**ATP5B, ATP synthase subunit beta in Sus scrofa**

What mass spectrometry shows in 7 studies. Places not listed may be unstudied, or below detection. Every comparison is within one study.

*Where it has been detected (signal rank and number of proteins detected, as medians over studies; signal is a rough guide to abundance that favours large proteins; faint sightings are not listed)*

* left ventricle — rank 6 of 5000 (1 study)
* left atrium — rank 8 of 5200 (1 study)
* right atrium — rank 8 of 5200 (1 study)
* right ventricle — rank 8 of 5000 (1 study)
* bladder urothelium — rank 4 of 490 (1 study)
* peripheral blood mononuclear cells — rank 15 of 2800 (1 study)
* granulosa cells — rank 25 of 4300 (1 study)
* pituitary gland — rank 59 of 6400 (1 study)
* oocytes — rank 35 of 1700 (1 study)
* artery — rank 74 of 2100 (1 study)

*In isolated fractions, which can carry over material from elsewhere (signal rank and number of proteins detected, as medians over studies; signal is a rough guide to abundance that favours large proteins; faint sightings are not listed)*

* artery, decellularized extracellular matrix — rank 42 of 2400 (1 study)